USP36, Ubiquitin specific peptidase 36 in Chlorocebus sabaeus

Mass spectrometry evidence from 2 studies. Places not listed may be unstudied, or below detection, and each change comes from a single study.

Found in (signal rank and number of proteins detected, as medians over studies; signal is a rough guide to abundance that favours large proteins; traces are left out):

* Vero E6 cells (Chlorocebus sabaeus with Severe acute respiratory syndrome coronavirus 2) — #2500 of 4300 (1 study)
* Vero E6 cells — #2800 of 4000 (1 study)
* COS-7 cells — #4700 of 7900 (1 study)